# Mterf3 (Transcription termination factor 3, mitochondrial) in Mus musculus

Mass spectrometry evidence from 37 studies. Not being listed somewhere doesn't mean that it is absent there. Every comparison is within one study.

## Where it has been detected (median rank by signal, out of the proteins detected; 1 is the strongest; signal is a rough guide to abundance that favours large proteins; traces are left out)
  Neuro-2a cells — no. 2500 of 7200 (2 studies, 2200 to 2800)
  fibroblasts — no. 2500 of 4800 (1 study)
  cardiomyocytes — no. 3000 of 5800 (2 studies, 2700 to 3400)
  ML-1 cells — no. 3400 of 7000 (1 study)
  heart — no. 3400 of 5900 (1 study)
  B cells — no. 3900 of 7500 (1 study)
  B16-F10 cells — no. 3900 of 7400 (1 study)
  NSC-34 cells — no. 3700 of 6300 (1 study)
  hepatoma cells — no. 4300 of 8600 (1 study)
  intestine — no. 4400 of 8000 (1 study)
  NIH-3T3 cells — no. 3900 of 6200 (2 studies, 3100 to 4700)
  CD8+ T cells — no. 4300 of 7300 (2 studies, 4000 to 4600)
  embryonic fibroblasts — no. 4300 of 6900 (5 studies, 2400 to 5800)
  pluripotent stem cells — no. 4400 of 7000 (1 study)
  CGR8 cells — no. 4100 of 6000 (1 study)
  hepatocytes — no. 4600 of 7700 (2 studies, 4400 to 4800)
  Th2 cells — no. 5100 of 7200 (1 study)
  kidney — no. 6400 of 11000 (1 study)
  liver — no. 6800 of 11000 (1 study)
  brain — no. 6900 of 11000 (1 study)

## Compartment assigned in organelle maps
  mitochondrion — E14TG2a cells

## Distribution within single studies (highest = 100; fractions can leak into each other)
  fractions of 4T1 cells: motile vesicles 100, blebbisomes 55, 2800 g pellet 9, large extracellular vesicles 3

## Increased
  activated vs naive, in primary B cells from mouse lymph nodes: 3.6x (n=3)
  LPS and IL-4 (24 h) vs naive, in CD19+ B cells sorted from lymph nodes of adult C57BL/6 mice: 3.8x (n=3)
  TLR9 ligand added vs none, in wild-type B cells stimulated with anti-IgM and anti-CD40, in splenic CD23+ B cells from mice, purified and stimulated in vitro: 1.5x (n=4)
  TLR9 ligand added vs none, in Rock1 knockout B cells stimulated with anti-IgM and anti-CD40, in splenic CD23+ B cells from mice, purified and stimulated in vitro: 1.4x (n=4)
  anti-IgM + anti-CD40 (40 h) vs naive, in B cells purified from lymph nodes of adult C57BL/6 mice: 2.7x (n=3)
  anti-IgM + anti-CD40 + IL-4 (40 h) vs naive, in B cells purified from lymph nodes of adult C57BL/6 mice: 3x (n=3)
  anti-IgM + IL-4 (40 h) vs naive, in B cells purified from lymph nodes of adult C57BL/6 mice: 2.2x (n=3)
  CD3/CD28 activation for 24 h vs non-stimulated, empty vector, in primary CD4+ T cells from mice transduced with an empty vector: 2.1x (n=4)
  CD3/CD28 activation for 48 h vs non-stimulated, empty vector, in primary CD4+ T cells from mice transduced with an empty vector: 2.9x (n=4)
  CD3/CD28 stimulation for 48 h vs not stimulated, Foxk1 knockout, in CD8+ T cells from wild-type mice: 1.9x (n=4)
  liver-specific Lonp1 knockout vs wild type, in liver of mice: 6.3x (n=3)
  early pachytene vs zygotene spermatocytes, in sorted male germ cells from mouse testis: 2.9x (n=3)

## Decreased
  ERK inhibitor (24 h) vs DMSO, in primary myoblasts isolated from mouse gastrocnemius muscle and expanded in culture: quantified only in DMSO control (n=3)
  Pkp2 conditional knockout vs control, in right ventricle of mice: 1.5x (n=5)
  round spermatids vs late diplotene spermatocytes, in sorted male germ cells from mouse testis: 3.2x (n=3)

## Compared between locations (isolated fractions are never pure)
  MoVes vs small EVs, in extracellular vesicles from mouse 4T1 breast cancer cells: quantified only in MoVes (n=3)
  MoVes vs large EVs, in extracellular vesicles from mouse 4T1 breast cancer cells: 26x higher (n=3)
  kidney vs liver, ZT4, in Mus musculus nuclear extract: 2.8x higher (n=3)
  kidney vs liver, ZT10, in Mus musculus nuclear extract: 2.4x higher (n=3)
  lung vs liver, ZT10, in Mus musculus nuclear extract: 3x higher (n=3)